## Saccharomyces cerevisiae MPS2 Monopolar spindle protein 2 [P53159]

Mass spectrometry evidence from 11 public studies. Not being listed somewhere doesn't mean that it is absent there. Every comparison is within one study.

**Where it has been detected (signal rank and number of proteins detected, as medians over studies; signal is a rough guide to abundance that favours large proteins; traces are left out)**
  cultured cells [#2400 of 3600 (4 studies, 1900 to 2600)]

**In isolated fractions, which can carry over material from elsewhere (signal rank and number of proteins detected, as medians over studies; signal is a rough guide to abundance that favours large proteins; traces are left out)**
  cultured cells, ER membranes, Elo3 immunoisolation [#540 of 2100 (1 study)]
  cultured cells, chromatin [#1100 of 4600 (1 study)]

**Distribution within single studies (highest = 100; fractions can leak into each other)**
  fractions of cultured cells: ER membranes, Rtn1 immunoisolation 100, carbonate-washed membranes 46, crude membranes 20, whole 16

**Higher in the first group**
  oleate vs glucose as carbon source, in whole cells of Saccharomyces cerevisiae strain BY4741: 2.3-fold (n=4)

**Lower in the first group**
  Zeocin vs untreated, in wild-type cells, in chromatin fraction of alpha-factor G1-arrested Saccharomyces cerevisiae cells: 1.6-fold (n=3)

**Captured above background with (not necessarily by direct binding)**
  Pex3-TurboID pull-down vs control without TurboID, both with 100 µM biotin for 3 h, in streptavidin pull-downs from Saccharomyces cerevisiae cells overexpressing Pex3 under the TEF1 promoter, grown in YPAD with biotin: quantified only in Pex3-TurboID (n=3)

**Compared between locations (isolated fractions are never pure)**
  Elo3-isolated ER membranes vs whole cell lysate, in Saccharomyces cerevisiae cells expressing Elo3 bait grown in SCD complete medium: 16-fold higher (n=3)
  Rtn1-isolated ER membranes vs whole cell lysate, in Saccharomyces cerevisiae cells expressing Rtn1 bait grown in SCD complete medium: 9.8-fold higher (n=3)

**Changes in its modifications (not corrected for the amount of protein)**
  T147 phosphorylation (P53159): rapamycin for 1 h vs untreated, in npr1 deletion cells, in Saccharomyces cerevisiae cells grown in synthetic dextrose complete medium: 2-fold higher (n=3)
  T147 phosphorylation (P53159): nitrogen starvation vs exponential growth, wild type, in Saccharomyces cerevisiae wild-type cells grown in synthetic dextrose complete medium: 1.8-fold higher (n=6)